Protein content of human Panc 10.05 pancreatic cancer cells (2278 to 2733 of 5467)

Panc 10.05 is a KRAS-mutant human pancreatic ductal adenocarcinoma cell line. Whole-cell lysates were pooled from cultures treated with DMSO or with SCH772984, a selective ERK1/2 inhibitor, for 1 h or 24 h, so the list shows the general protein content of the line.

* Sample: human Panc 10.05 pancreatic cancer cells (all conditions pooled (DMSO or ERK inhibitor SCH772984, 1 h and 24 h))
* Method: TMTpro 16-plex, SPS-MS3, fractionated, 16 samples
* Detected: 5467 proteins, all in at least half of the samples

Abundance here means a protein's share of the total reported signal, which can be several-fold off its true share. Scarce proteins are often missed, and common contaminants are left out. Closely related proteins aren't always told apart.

| gene name | name | abundance (ppm) |
| --- | --- | --- |
| ATAD3B | ATPase family AAA domain-containing protein 3B | 54 |
| TRAPPC4 | Trafficking protein particle complex subunit 4 | 54 |
| WBP2 | WW domain-binding protein 2 | 54 |
| RPS6KB1 | Ribosomal protein S6 kinase beta-1 | 54 |
| NELFE | Negative elongation factor E | 54 |
| WASF2 | Actin-binding protein WASF2 | 54 |
| PDIA5 | Protein disulfide-isomerase A5 | 54 |
| SIRT5 | NAD-dependent protein deacylase sirtuin-5, mitochondrial | 54 |
| OCLN | Occludin | 54 |
| CASK | Peripheral plasma membrane protein CASK | 54 |
| DUS3L | tRNA-dihydrouridine(47) synthase [NAD(P)(+)]-like | 54 |
| SRA1 | Steroid receptor RNA activator 1 | 53 |
| MPHOSPH10 | U3 small nucleolar ribonucleoprotein protein MPP10 | 53 |
| SSNA1 | Microtubule nucleation factor SSNA1 | 53 |
| PPP3R1 | Calcineurin subunit B type 1 | 53 |
| FAH | Fumarylacetoacetase | 53 |
| NDUFA5 | NADH dehydrogenase [ubiquinone] 1 alpha subcomplex subunit 5 | 53 |
| PAM16 | Mitochondrial import inner membrane translocase subunit TIM16 | 53 |
| MGME1 | Mitochondrial genome maintenance exonuclease 1 | 53 |
| TEX10 | Testis-expressed protein 10 | 53 |
| UTP18 | U3 small nucleolar RNA-associated protein 18 homolog | 53 |
| TUBGCP5 | Gamma-tubulin complex component 5 | 53 |
| PPP1R21 | Protein phosphatase 1 regulatory subunit 21 | 53 |
| ADI1 | Acireductone dioxygenase | 53 |
| OPTN | Optineurin | 53 |
| DDR1 | Epithelial discoidin domain-containing receptor 1 | 53 |
| POLR1C | DNA-directed RNA polymerases I and III subunit RPAC1 | 53 |
| ATG7 | Ubiquitin-like modifier-activating enzyme ATG7 | 53 |
| PHKB | Phosphorylase b kinase regulatory subunit beta | 53 |
| TYMS | Thymidylate synthase | 53 |
| CUX1 | Homeobox protein cut-like 1 | 53 |
| TOE1 | Target of EGR1 protein 1 | 53 |
| ENPP4 | Bis(5'-adenosyl)-triphosphatase ENPP4 | 53 |
| HMGN4 | High mobility group nucleosome-binding domain-containing protein 4 | 53 |
| CALCOCO2 | Calcium-binding and coiled-coil domain-containing protein 2 | 53 |
| C11orf98 | Uncharacterized protein C11orf98 | 53 |
| ARHGEF12 | Rho guanine nucleotide exchange factor 12 | 53 |
| GOLM1 | Golgi membrane protein 1 | 53 |
| SMARCD2 | SWI/SNF-related matrix-associated actin-dependent regulator of chromatin subfamily D member 2 | 53 |
| OSBPL9 | Oxysterol-binding protein-related protein 9 | 53 |
| DMAC1 | Distal membrane-arm assembly complex protein 1 | 53 |
| NSA2 | Ribosome biogenesis protein NSA2 homolog | 52 |
| STAMBP | STAM-binding protein | 52 |
| XIAP | E3 ubiquitin-protein ligase XIAP | 52 |
| GMPPA | Mannose-1-phosphate guanylyltransferase regulatory subunit alpha | 52 |
| RPS28 | Small ribosomal subunit protein eS28 | 52 |
| CHM | Rab proteins geranylgeranyltransferase component A 1 | 52 |
| SEPTIN3 | Neuronal-specific septin-3 | 52 |
| FHOD1 | FH1/FH2 domain-containing protein 1 | 52 |
| BAZ2A | Bromodomain adjacent to zinc finger domain protein 2A | 52 |
| KIF20B | Kinesin-like protein KIF20B | 52 |
| HSPBP1 | Hsp70-binding protein 1 | 52 |
| DCTN5 | Dynactin subunit 5 | 52 |
| IRF9 | Interferon regulatory factor 9 | 52 |
| FAM136A | Protein FAM136A | 52 |
| CCDC86 | Coiled-coil domain-containing protein 86 | 52 |
| PRRC2B | Protein PRRC2B | 52 |
| PPP1R14B | Protein phosphatase 1 regulatory subunit 14B | 52 |
| HS2ST1 | Heparan sulfate 2-O-sulfotransferase 1 | 52 |
| SRGAP2 | SLIT-ROBO Rho GTPase-activating protein 2 | 52 |
| NCOR2 | Nuclear receptor corepressor 2 | 52 |
| MRPL48 | Large ribosomal subunit protein mL48 | 52 |
| PPP4R2 | Serine/threonine-protein phosphatase 4 regulatory subunit 2 | 52 |
| GCA | Grancalcin | 51 |
| KAT8 | Histone acetyltransferase KAT8 | 51 |
| IPO11 | Importin-11 | 51 |
| TRIM56 | E3 ubiquitin-protein ligase TRIM56 | 51 |
| LDLR | Low-density lipoprotein receptor | 51 |
| MRPL4 | Large ribosomal subunit protein uL4m | 51 |
| TXLNG | Gamma-taxilin | 51 |
| CC2D1A | Coiled-coil and C2 domain-containing protein 1A | 51 |
| RBM34 | RNA-binding protein 34 | 51 |
| SAMD4B | Protein Smaug homolog 2 | 51 |
| EXOSC1 | Exosome complex component CSL4 | 51 |
| TBC1D5 | TBC1 domain family member 5 | 51 |
| NIFK | MKI67 FHA domain-interacting nucleolar phosphoprotein | 51 |
| SCAMP2 | Secretory carrier-associated membrane protein 2 | 51 |
| VAC14 | Protein VAC14 homolog | 51 |
| AARS2 | Alanine--tRNA ligase, mitochondrial | 51 |
| SLC25A12 | Electrogenic aspartate/glutamate antiporter SLC25A12, mitochondrial | 51 |
| TRAPPC12 | Trafficking protein particle complex subunit 12 | 51 |
| SLC27A4 | Long-chain fatty acid transport protein 4 | 51 |
| PPFIBP1 | Liprin-beta-1 | 51 |
| YTHDC2 | 3'-5' RNA helicase YTHDC2 | 51 |
| NFU1 | NFU1 iron-sulfur cluster scaffold homolog, mitochondrial | 51 |
| ABRAXAS2 | BRISC complex subunit Abraxas 2 | 51 |
| GALK2 | N-acetylgalactosamine kinase | 51 |
| PSMF1 | Proteasome inhibitor PI31 subunit | 51 |
| RRAS2 | Ras-related protein R-Ras2 | 50 |
| TIPRL | TIP41-like protein | 50 |
| SDAD1 | Protein SDA1 homolog | 50 |
| CCNB1 | G2/mitotic-specific cyclin-B1 | 50 |
| CAT | Catalase | 50 |
| ASH2L | Set1/Ash2 histone methyltransferase complex subunit ASH2 | 50 |
| RBBP5 | Retinoblastoma-binding protein 5 | 50 |
| GRIPAP1 | GRIP1-associated protein 1 | 50 |
| PTGR2 | Prostaglandin reductase 2 | 50 |
| THOC1 | THO complex subunit 1 | 50 |
| GLB1 | Beta-galactosidase | 50 |
| LIMCH1 | LIM and calponin homology domains-containing protein 1 | 50 |
| TMT1B | Thiol S-methyltransferase TMT1B | 50 |
| RAD23A | UV excision repair protein RAD23 homolog A | 50 |
| METTL3 | N(6)-adenosine-methyltransferase catalytic subunit METTL3 | 50 |
| RTF1 | RNA polymerase-associated protein RTF1 homolog | 50 |
| SUN2 | SUN domain-containing protein 2 | 50 |
| LAS1L | Ribosomal biogenesis protein LAS1L | 49 |
| TOP2B | DNA topoisomerase 2-beta | 49 |
| MRPL45 | Large ribosomal subunit protein mL45 | 49 |
| GPR108 | Protein GPR108 | 49 |
| NDUFA10 | NADH dehydrogenase [ubiquinone] 1 alpha subcomplex subunit 10, mitochondrial | 49 |
| BST2 | Bone marrow stromal antigen 2 | 49 |
| PDE12 | 2',5'-phosphodiesterase 12 | 49 |
| ATP6V0D1 | V-type proton ATPase subunit d 1 | 49 |
| NCAPD3 | Condensin-2 complex subunit D3 | 49 |
| LGMN | Legumain | 49 |
| THEM6 | Protein THEM6 | 49 |
| EIF2D | Eukaryotic translation initiation factor 2D | 49 |
| TACC3 | Transforming acidic coiled-coil-containing protein 3 | 49 |
| CLPP | ATP-dependent Clp protease proteolytic subunit, mitochondrial | 49 |
| RPF2 | Ribosome production factor 2 homolog | 49 |
| PHF6 | PHD finger protein 6 | 49 |
| CUTA | Protein CutA | 49 |
| AASDHPPT | L-aminoadipate-semialdehyde dehydrogenase-phosphopantetheinyl transferase | 49 |
| CCDC9B | Coiled-coil domain-containing protein 9B | 49 |
| WDR33 | pre-mRNA 3' end processing protein WDR33 | 49 |
| GPATCH8 | G patch domain-containing protein 8 | 49 |
| PRC1 | Protein regulator of cytokinesis 1 | 49 |
| NUP85 | Nuclear pore complex protein Nup85 | 49 |
| FOXK1 | Forkhead box protein K1 | 49 |
| DCUN1D1 | DCN1-like protein 1 | 49 |
| SSR4 | Translocon-associated protein subunit delta | 49 |
| CWF19L1 | CWF19-like protein 1 | 49 |
| POLD1 | DNA polymerase delta catalytic subunit | 49 |
| WRNIP1 | ATPase WRNIP1 | 49 |
| RAB11FIP1 | Rab11 family-interacting protein 1 | 49 |
| LRRC47 | Leucine-rich repeat-containing protein 47 | 49 |
| NDRG3 | Protein NDRG3 | 49 |
| ARHGEF16 | Rho guanine nucleotide exchange factor 16 | 49 |
| LYN | Tyrosine-protein kinase Lyn | 48 |
| GAN | Gigaxonin | 48 |
| PSMD10 | 26S proteasome non-ATPase regulatory subunit 10 | 48 |
| HEATR5B | HEAT repeat-containing protein 5B | 48 |
| ZC3H14 | Zinc finger CCCH domain-containing protein 14 | 48 |
| DDX60L | Probable ATP-dependent RNA helicase DDX60-like | 48 |
| CRK | Adapter molecule crk | 48 |
| PRP4K | Serine/threonine-protein kinase PRP4 homolog | 48 |
| ACADSB | Short/branched chain specific acyl-CoA dehydrogenase, mitochondrial | 48 |
| ORC2 | Origin recognition complex subunit 2 | 48 |
| BCAR3 | Breast cancer anti-estrogen resistance protein 3 | 48 |
| MECP2 | Methyl-CpG-binding protein 2 | 48 |
| WTAP | Pre-mRNA-splicing regulator WTAP | 48 |
| RELA | Transcription factor p65 | 48 |
| MAP4K3 | Mitogen-activated protein kinase kinase kinase kinase 3 | 48 |
| HACL1 | 2-hydroxyacyl-CoA lyase 1 | 48 |
| APOOL | MICOS complex subunit MIC27 | 48 |
| MTCL1 | Microtubule cross-linking factor 1 | 48 |
| UBE2D3/UBE2D2 | Ubiquitin-conjugating enzyme E2 D3 | 48 |
| GLTP | Glycolipid transfer protein | 48 |
| PPP2CA | Serine/threonine-protein phosphatase 2A catalytic subunit alpha isoform | 48 |
| NOP10 | H/ACA ribonucleoprotein complex subunit 3 | 48 |
| CNPY3 | Protein canopy homolog 3 | 48 |
| PAFAH1B3 | Platelet-activating factor acetylhydrolase IB subunit alpha1 | 48 |
| QTRT2 | Queuine tRNA-ribosyltransferase accessory subunit 2 | 48 |
| MED1 | Mediator of RNA polymerase II transcription subunit 1 | 48 |
| COG5 | Conserved oligomeric Golgi complex subunit 5 | 48 |
| NFS1 | Cysteine desulfurase | 48 |
| RPL37A | Large ribosomal subunit protein eL43 | 48 |
| RAPGEF6 | Rap guanine nucleotide exchange factor 6 | 48 |
| MVB12A | Multivesicular body subunit 12A | 48 |
| EXOSC2 | Exosome complex component RRP4 | 48 |
| DCAF13 | DDB1- and CUL4-associated factor 13 | 48 |
| PTPN23 | Tyrosine-protein phosphatase non-receptor type 23 | 47 |
| MRPL49 | Large ribosomal subunit protein mL49 | 47 |
| GET4 | Golgi to ER traffic protein 4 homolog | 47 |
| MTMR1 | Phosphatidylinositol-3-phosphate phosphatase MTMR1 | 47 |
| COX20 | Cytochrome c oxidase assembly protein COX20, mitochondrial | 47 |
| SGPL1 | Sphingosine-1-phosphate lyase 1 | 47 |
| PANK4 | 4'-phosphopantetheine phosphatase | 47 |
| DDX52 | Probable ATP-dependent RNA helicase DDX52 | 47 |
| FKBP2 | Peptidyl-prolyl cis-trans isomerase FKBP2 | 47 |
| SNTB2 | Beta-2-syntrophin | 47 |
| ARFIP1 | Arfaptin-1 | 47 |
| PPM1B | Protein phosphatase 1B | 47 |
| TRMT6 | tRNA (adenine(58)-N(1))-methyltransferase non-catalytic subunit TRM6 | 47 |
| ABCB7 | Iron-sulfur clusters transporter ABCB7, mitochondrial | 47 |
| PACSIN3 | Protein kinase C and casein kinase substrate in neurons protein 3 | 47 |
| FLAD1 | FAD synthase | 47 |
| RAP2C | Ras-related protein Rap-2c | 47 |
| PRIM1 | DNA primase small subunit | 47 |
| NUDT4B | Diphosphoinositol polyphosphate phosphohydrolase NUDT4B | 47 |
| EHHADH | Peroxisomal bifunctional enzyme | 47 |
| LANCL1 | Glutathione S-transferase LANCL1 | 47 |
| RNF40 | E3 ubiquitin-protein ligase BRE1B | 47 |
| TSNAX | Translin-associated protein X | 47 |
| ERAL1 | GTPase Era, mitochondrial | 47 |
| MAPK14 | Mitogen-activated protein kinase 14 | 47 |
| MAOB | Amine oxidase [flavin-containing] B | 46 |
| TRMT112 | Multifunctional methyltransferase subunit TRM112-like protein | 46 |
| IRF2BPL | Probable E3 ubiquitin-protein ligase IRF2BPL | 46 |
| GRSF1 | G-rich sequence factor 1 | 46 |
| SUN1 | SUN domain-containing protein 1 | 46 |
| PEX14 | Peroxisomal membrane protein PEX14 | 46 |
| RICTOR | Rapamycin-insensitive companion of mTOR | 46 |
| MRPS10 | Small ribosomal subunit protein uS10m | 46 |
| ARMC8 | Armadillo repeat-containing protein 8 | 46 |
| TPD52L1 | Tumor protein D53 | 46 |
| EIF2B5 | Translation initiation factor eIF2B subunit epsilon | 46 |
| PNPO | Pyridoxine-5'-phosphate oxidase | 46 |
| CARM1 | Histone-arginine methyltransferase CARM1 | 46 |
| SCYL1 | N-terminal kinase-like protein | 46 |
| CHMP5 | Charged multivesicular body protein 5 | 46 |
| CLMN | Calmin | 46 |
| AGPAT5 | 1-acyl-sn-glycerol-3-phosphate acyltransferase epsilon | 46 |
| RNF114 | E3 ubiquitin-protein ligase RNF114 | 46 |
| LAMTOR1 | Ragulator complex protein LAMTOR1 | 46 |
| FZD6 | Frizzled-6 | 46 |
| SLC4A1AP | Kanadaptin | 46 |
| SCAF8 | SR-related and CTD-associated factor 8 | 46 |
| SLC35B2 | Adenosine 3'-phospho 5'-phosphosulfate transporter 1 | 46 |
| UTP6 | U3 small nucleolar RNA-associated protein 6 homolog | 46 |
| BCL9L | B-cell CLL/lymphoma 9-like protein | 46 |
| MKI67 | Proliferation marker protein Ki-67 | 46 |
| CSNK1D | Casein kinase I isoform delta | 46 |
| SCAF11 | Protein SCAF11 | 46 |
| GPRIN1 | G protein-regulated inducer of neurite outgrowth 1 | 46 |
| PLEKHF2 | Pleckstrin homology domain-containing family F member 2 | 46 |
| PLCG2 | 1-phosphatidylinositol 4,5-bisphosphate phosphodiesterase gamma-2 | 46 |
| ZNF148 | Zinc finger protein 148 | 45 |
| CASP2 | Caspase-2 | 45 |
| DBR1 | Lariat debranching enzyme | 45 |
| PPIP5K2 | Inositol hexakisphosphate and diphosphoinositol-pentakisphosphate kinase 2 | 45 |
| APOBEC3G | DNA dC->dU-editing enzyme APOBEC-3G | 45 |
| UCHL5 | Ubiquitin carboxyl-terminal hydrolase isozyme L5 | 45 |
| COPS3 | COP9 signalosome complex subunit 3 | 45 |
| EXOC3 | Exocyst complex component 3 | 45 |
| PLSCR1 | Phospholipid scramblase 1 | 45 |
| NUP58 | Nucleoporin p58/p45 | 45 |
| INTS8 | Integrator complex subunit 8 | 45 |
| NOTCH2 | Neurogenic locus notch homolog protein 2 | 45 |
| GNPDA2 | Glucosamine-6-phosphate deaminase 2 | 45 |
| RRP1B | Ribosomal RNA processing protein 1 homolog B | 45 |
| TBCEL | Tubulin-specific chaperone cofactor E-like protein | 45 |
| PLOD3 | Multifunctional procollagen lysine hydroxylase and glycosyltransferase LH3 | 45 |
| FAS | Tumor necrosis factor receptor superfamily member 6 | 45 |
| SPCS2 | Signal peptidase complex subunit 2 | 45 |
| UBE2V2 | Ubiquitin-conjugating enzyme E2 variant 2 | 45 |
| ZC3HC1 | Zinc finger C3HC-type protein 1 | 45 |
| FNTA | Protein farnesyltransferase/geranylgeranyltransferase type-1 subunit alpha | 45 |
| ODR4 | Protein odr-4 homolog | 44 |
| RAPH1 | Ras-associated and pleckstrin homology domains-containing protein 1 | 44 |
| STOM | Stomatin | 44 |
| AACS | Acetoacetyl-CoA synthetase | 44 |
| ANXA9 | Annexin A9 | 44 |
| MECR | Enoyl-[acyl-carrier-protein] reductase, mitochondrial | 44 |
| VPS26B | Vacuolar protein sorting-associated protein 26B | 44 |
| PALS1 | Protein PALS1 | 44 |
| THADA | tRNA (32-2'-O)-methyltransferase regulator THADA | 44 |
| PPP6C | Serine/threonine-protein phosphatase 6 catalytic subunit | 44 |
| AVL9 | Late secretory pathway protein AVL9 homolog | 44 |
| KIF2A | Kinesin-like protein KIF2A | 44 |
| EIF2B2 | Translation initiation factor eIF2B subunit beta | 44 |
| GBP1 | Guanylate-binding protein 1 | 44 |
| URB2 | Unhealthy ribosome biogenesis protein 2 homolog | 44 |
| FXR2 | RNA-binding protein FXR2 | 44 |
| PDHX | Pyruvate dehydrogenase protein X component, mitochondrial | 44 |
| IFITM3 | Interferon-induced transmembrane protein 3 | 44 |
| LRRC1 | Leucine-rich repeat-containing protein 1 | 44 |
| SLC44A2 | Choline transporter-like protein 2 | 44 |
| MRPL19 | Large ribosomal subunit protein bL19m | 44 |
| SCD | Stearoyl-CoA desaturase | 44 |
| COG3 | Conserved oligomeric Golgi complex subunit 3 | 44 |
| ENOSF1 | Mitochondrial enolase superfamily member 1 | 44 |
| ALDH5A1 | Succinate-semialdehyde dehydrogenase, mitochondrial | 44 |
| VPS13D | Intermembrane lipid transfer protein VPS13D | 44 |
| MAIP1 | m-AAA protease-interacting protein 1, mitochondrial | 44 |
| BCAR1 | Breast cancer anti-estrogen resistance protein 1 | 44 |
| AFAP1 | Actin filament-associated protein 1 | 43 |
| HNRNPH2 | Heterogeneous nuclear ribonucleoprotein H2 | 43 |
| GTPBP1 | GTP-binding protein 1 | 43 |
| RALGPS2 | Ras-specific guanine nucleotide-releasing factor RalGPS2 | 43 |
| ISY1 | Pre-mRNA-splicing factor ISY1 homolog | 43 |
| TARS2 | Threonine--tRNA ligase, mitochondrial | 43 |
| DNAJC2 | DnaJ homolog subfamily C member 2 | 43 |
| SMC5 | Structural maintenance of chromosomes protein 5 | 43 |
| ZMYND8 | MYND-type zinc finger-containing chromatin reader ZMYND8 | 43 |
| RAB25 | Ras-related protein Rab-25 | 43 |
| GOLPH3 | Golgi phosphoprotein 3 | 43 |
| GALE | UDP-glucose 4-epimerase | 43 |
| CD46 | Membrane cofactor protein | 43 |
| MRPS35 | Small ribosomal subunit protein mS35 | 43 |
| PRPS1 | Ribose-phosphate pyrophosphokinase 1 | 43 |
| COG1 | Conserved oligomeric Golgi complex subunit 1 | 43 |
| OSGEP | tRNA N6-adenosine threonylcarbamoyltransferase | 43 |
| EIF2B3 | Translation initiation factor eIF2B subunit gamma | 43 |
| ROCK1 | Rho-associated protein kinase 1 | 43 |
| VRK1 | Serine/threonine-protein kinase VRK1 | 43 |
| MRPL46 | Large ribosomal subunit protein mL46 | 43 |
| C3 | Complement C3 | 42 |
| TMEM59 | Transmembrane protein 59 | 42 |
| LSG1 | Large subunit GTPase 1 homolog | 42 |
| CDC42BPA | Serine/threonine-protein kinase MRCK alpha | 42 |
| SLC38A1 | Sodium-coupled neutral amino acid symporter 1 | 42 |
| INIP | SOSS complex subunit C | 42 |
| QTRT1 | Queuine tRNA-ribosyltransferase catalytic subunit 1 | 42 |
| PYCR1 | Pyrroline-5-carboxylate reductase 1, mitochondrial | 42 |
| MOB4 | MOB-like protein phocein | 42 |
| NFYC | Nuclear transcription factor Y subunit gamma | 42 |
| HIBCH | 3-hydroxyisobutyryl-CoA hydrolase, mitochondrial | 42 |
| NDC1 | Nucleoporin NDC1 | 42 |
| MRPS11 | Small ribosomal subunit protein uS11m | 42 |
| NUBP1 | Cytosolic Fe-S cluster assembly factor NUBP1 | 42 |
| PCDH1 | Protocadherin-1 | 42 |
| PNO1 | RNA-binding protein PNO1 | 42 |
| NAA35 | N-alpha-acetyltransferase 35, NatC auxiliary subunit | 42 |
| SCCPDH | Saccharopine dehydrogenase-like oxidoreductase | 42 |
| FIP1L1 | Pre-mRNA 3'-end-processing factor FIP1 | 42 |
| GGT7 | Glutathione hydrolase 7 | 42 |
| TCAF1 | TRPM8 channel-associated factor 1 | 42 |
| FARS2 | Phenylalanine--tRNA ligase, mitochondrial | 42 |
| GABPB1 | GA-binding protein subunit beta-1 | 42 |
| SHROOM3 | Protein Shroom3 | 42 |
| MRPS31 | Small ribosomal subunit protein mS31 | 42 |
| ZRANB2 | Zinc finger Ran-binding domain-containing protein 2 | 42 |
| GAA | Lysosomal alpha-glucosidase | 42 |
| GIGYF1 | GRB10-interacting GYF protein 1 | 42 |
| SPEN | Msx2-interacting protein | 42 |
| VPS11 | Vacuolar protein sorting-associated protein 11 homolog | 42 |
| ANKLE2 | Ankyrin repeat and LEM domain-containing protein 2 | 42 |
| UFSP2 | Ufm1-specific protease 2 | 42 |
| MBD2 | Methyl-CpG-binding domain protein 2 | 41 |
| C19orf25 | UPF0449 protein C19orf25 | 41 |
| ERC1 | ELKS/Rab6-interacting/CAST family member 1 | 41 |
| ACTR10 | Actin-related protein 10 | 41 |
| EARS2 | Nondiscriminating glutamyl-tRNA synthetase EARS2, mitochondrial | 41 |
| POLR2L | DNA-directed RNA polymerases I, II, and III subunit RPABC5 | 41 |
| MGLL | Monoglyceride lipase | 41 |
| DNAJB12 | DnaJ homolog subfamily B member 12 | 41 |
| VIRMA | Protein virilizer homolog | 41 |
| AGFG2 | Arf-GAP domain and FG repeat-containing protein 2 | 41 |
| RB1 | Retinoblastoma-associated protein | 41 |
| SEC61G | Protein transport protein Sec61 subunit gamma | 41 |
| DAPP1 | Dual adapter for phosphotyrosine and 3-phosphotyrosine and 3-phosphoinositide | 41 |
| SRFBP1 | Serum response factor-binding protein 1 | 41 |
| MRPL39 | Large ribosomal subunit protein mL39 | 41 |
| GPATCH4 | G patch domain-containing protein 4 | 41 |
| FAM98B | Protein FAM98B | 41 |
| NFXL1 | NF-X1-type zinc finger protein NFXL1 | 41 |
| PHC2 | Polyhomeotic-like protein 2 | 41 |
| ECSIT | Evolutionarily conserved signaling intermediate in Toll pathway, mitochondrial | 41 |
| MFSD10 | Major facilitator superfamily domain-containing protein 10 | 41 |
| CTTNBP2NL | CTTNBP2 N-terminal-like protein | 41 |
| RAB22A | Ras-related protein Rab-22A | 41 |
| HSF1 | Heat shock factor protein 1 | 41 |
| SEC61B | Protein transport protein Sec61 subunit beta | 41 |
| HSPA2 | Heat shock-related 70 kDa protein 2 | 41 |
| PSMG3 | Proteasome assembly chaperone 3 | 41 |
| DCBLD2 | Discoidin, CUB and LCCL domain-containing protein 2 | 41 |
| MRPL3 | Large ribosomal subunit protein uL3m | 41 |
| PRPSAP1 | Phosphoribosyl pyrophosphate synthase-associated protein 1 | 41 |
| PPM1F | Protein phosphatase 1F | 41 |
| NCOR1 | Nuclear receptor corepressor 1 | 41 |
| RBM22 | Pre-mRNA-splicing factor RBM22 | 41 |
| TXNL4A | Thioredoxin-like protein 4A | 41 |
| LIG3 | DNA ligase 3 | 41 |
| DHRS11 | Dehydrogenase/reductase SDR family member 11 | 41 |
| DHPS | Deoxyhypusine synthase | 41 |
| TTC4 | Tetratricopeptide repeat protein 4 | 40 |
| NOA1 | Nitric oxide-associated protein 1 | 40 |
| GATAD2B | Transcriptional repressor p66-beta | 40 |
| PEX5 | Peroxisomal targeting signal 1 receptor | 40 |
| PLBD1 | Phospholipase B-like 1 | 40 |
| CERT1 | Ceramide transfer protein | 40 |
| PHKA1 | Phosphorylase b kinase regulatory subunit alpha, skeletal muscle isoform | 40 |
| NUB1 | NEDD8 ultimate buster 1 | 40 |
| BMS1 | Ribosome biogenesis protein BMS1 homolog | 40 |
| DAG1 | Dystroglycan 1 | 40 |
| C9orf78 | Splicing factor C9orf78 | 40 |
| THOC6 | THO complex subunit 6 | 40 |
| PPFIA1 | Liprin-alpha-1 | 40 |
| YY1 | Transcriptional repressor protein YY1 | 40 |
| GTPBP10 | GTP-binding protein 10 | 40 |
| U2AF1 | Splicing factor U2AF 35 kDa subunit | 40 |
| SNAP29 | Synaptosomal-associated protein 29 | 40 |
| INTS14 | Integrator complex subunit 14 | 40 |
| NADK | NAD kinase | 40 |
| AAGAB | Alpha- and gamma-adaptin-binding protein p34 | 40 |
| TFIP11 | Tuftelin-interacting protein 11 | 40 |
| ASCC3 | Activating signal cointegrator 1 complex subunit 3 | 40 |
| NCOA5 | Nuclear receptor coactivator 5 | 40 |
| WDR82 | WD repeat-containing protein 82 | 40 |
| RABGGTB | Geranylgeranyl transferase type-2 subunit beta | 40 |
| GNPAT | Dihydroxyacetone phosphate acyltransferase | 40 |
| GNL3L | Guanine nucleotide-binding protein-like 3-like protein | 40 |
| MRPL22 | Large ribosomal subunit protein uL22m | 40 |
| TMA7/TMA7B | Translation machinery-associated protein 7 | 40 |
| CPOX | Oxygen-dependent coproporphyrinogen-III oxidase, mitochondrial | 40 |
| LCP1 | Plastin-2 | 40 |
| ARHGAP10 | Rho GTPase-activating protein 10 | 40 |
| WWTR1 | WW domain-containing transcription regulator protein 1 | 40 |
| SMYD5 | Protein-lysine N-trimethyltransferase SMYD5 | 40 |
| MID1 | E3 ubiquitin-protein ligase Midline-1 | 40 |
| CCNA2 | Cyclin-A2 | 40 |
| GLMN | Glomulin | 40 |
| DDX41 | Probable ATP-dependent RNA helicase DDX41 | 40 |
| PRPF38B | Pre-mRNA-splicing factor 38B | 39 |
| HUS1 | Checkpoint protein HUS1 | 39 |
| RPTOR | Regulatory-associated protein of mTOR | 39 |
| RNF20 | E3 ubiquitin-protein ligase BRE1A | 39 |
| PYCR2 | Pyrroline-5-carboxylate reductase 2 | 39 |
| ZWILCH | Protein zwilch homolog | 39 |
| GRK2 | Beta-adrenergic receptor kinase 1 | 39 |
| CASP3 | Caspase-3 | 39 |
| TIMM23/TIMM23B | Mitochondrial import inner membrane translocase subunit Tim23 | 39 |
| GID8 | Glucose-induced degradation protein 8 homolog | 39 |
| CLPTM1 | Putative lipid scramblase CLPTM1 | 39 |
| NLE1 | Notchless protein homolog 1 | 39 |
| FN3KRP | Ketosamine-3-kinase | 39 |
| MX2 | Interferon-induced GTP-binding protein Mx2 | 39 |
| NARS2 | Asparaginyl-tRNA synthetase | 39 |
| CNOT10 | CCR4-NOT transcription complex subunit 10 | 39 |
| CHD6 | Chromodomain-helicase-DNA-binding protein 6 | 39 |
| ABCF3 | ATP-binding cassette sub-family F member 3 | 39 |
| PUDP | Pseudouridine-5'-phosphatase | 39 |
| BACC1 | BPTF-associated chromatin complex component 1 | 39 |
| DRAP1 | Dr1-associated corepressor | 39 |
| GEMIN4 | Gem-associated protein 4 | 39 |
| NIPSNAP1 | Protein NipSnap homolog 1 | 39 |
| WDR74 | WD repeat-containing protein 74 | 39 |
| ARID2 | AT-rich interactive domain-containing protein 2 | 39 |
| TSFM | Elongation factor Ts, mitochondrial | 39 |
| RIDA | 2-iminobutanoate/2-iminopropanoate deaminase | 39 |
| PPP1R8 | Nuclear inhibitor of protein phosphatase 1 | 39 |
| ALG2 | Alpha-1,3/1,6-mannosyltransferase ALG2 | 39 |
| MUC4 | Mucin-4 | 39 |
| F8A1 | 40-kDa huntingtin-associated protein | 39 |
| ATP6V1E1 | V-type proton ATPase subunit E 1 | 39 |
| LNPK | Endoplasmic reticulum junction formation protein lunapark | 39 |
| PEX1 | Peroxisomal ATPase PEX1 | 39 |
| EGLN1 | Egl nine homolog 1 | 39 |
| PHKG2 | Phosphorylase b kinase gamma catalytic chain, liver/testis isoform | 39 |
| SWAP70 | Switch-associated protein 70 | 39 |
| SS18 | Protein SSXT | 39 |
| BABAM1 | BRISC and BRCA1-A complex member 1 | 39 |
| STX5 | Syntaxin-5 | 39 |
| PPIL3 | Peptidyl-prolyl cis-trans isomerase-like 3 | 39 |
| EXOSC6 | Exosome complex component MTR3 | 39 |
| HOMER3 | Homer protein homolog 3 | 39 |
| DCXR | L-xylulose reductase | 38 |
| FAM98A | Protein FAM98A | 38 |
| MAD1L1 | Mitotic spindle assembly checkpoint protein MAD1 | 38 |
| ASAP2 | Arf-GAP with SH3 domain, ANK repeat and PH domain-containing protein 2 | 38 |
| CHCHD2/CHCHD2P9 | Coiled-coil-helix-coiled-coil-helix domain-containing protein 2 | 38 |
| MICAL3 | [F-actin]-monooxygenase MICAL3 | 38 |
| SRSF10 | Serine/arginine-rich splicing factor 10 | 38 |
| ACAA1 | 3-ketoacyl-CoA thiolase, peroxisomal | 38 |
| THYN1 | Thymocyte nuclear protein 1 | 38 |